# Human plasma lipids 4 hours after a control fat meal compared with before the meal

In a crossover nutrition study, healthy adults ate a control test meal made with corn, safflower, sunflower and olive oils, as a comparison for a borage oil meal rich in gamma-linolenic acid. Plasma collected 4 hours after eating is compared with plasma drawn before the meal, with each volunteer tested on several days. After a fatty meal, absorbed fat circulates as triacylglycerol-rich chylomicrons.

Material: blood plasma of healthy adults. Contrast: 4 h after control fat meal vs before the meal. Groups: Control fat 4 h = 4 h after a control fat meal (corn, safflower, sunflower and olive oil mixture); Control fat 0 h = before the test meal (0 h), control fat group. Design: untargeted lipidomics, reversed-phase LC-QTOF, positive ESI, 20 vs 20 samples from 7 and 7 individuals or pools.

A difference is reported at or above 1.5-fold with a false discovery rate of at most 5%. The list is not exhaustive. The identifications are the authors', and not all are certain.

Of 249 compounds tested, 23 were higher and none lower in “Control fat 4 h” than in “Control fat 0 h”.

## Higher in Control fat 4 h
• TG 42:2; 21x, 20/20 agree
• TG 48:4; 13x, 20/20 agree
• TG 44:2; 8.1x, 20/20 agree
• TG 46:2; 8x, 20/20 agree
• TG 48:3; 8x, 20/20 agree
• TG 42:1; 7.3x, 20/20 agree
• TG 48:5; 6.9x, 20/20 agree
• TG 46:4; 6.1x, 20/20 agree
• TG 46:1; 5.3x, 20/20 agree
• TG 46:3; 4.5x, 20/20 agree
• TG 44:1; 4.4x, 20/20 agree
• TG 42:3; 4.3x, 19/20 agree
• TG 40:1; 3.5x, 20/20 agree
• TG 58:3; 3.5x, 20/20 agree
• TG 60:3; 3.5x, 20/20 agree
• TG 58:2; 3.3x, 19/20 agree
• TG 56:2; 3.1x, 20/20 agree
• TG 54:5; 3x, 19/20 agree
• TG 54:4; 2.8x, 19/20 agree
• TG 40:0; 2.6x, 20/20 agree
• TG 60:2; 2.6x, 19/20 agree
• TG 56:1; 2.3x, 19/20 agree
• TG 42:0; 2.2x, 20/20 agree

All the lipids found to increase significantly are triacylglycerols. Short species such as TG 42:2, TG 48:4 and TG 44:2 show the largest rises. Longer species including TG 58:3, TG 60:3 and TG 54:5 also increase. The 20 replicates per group are repeated test days from 7 volunteers.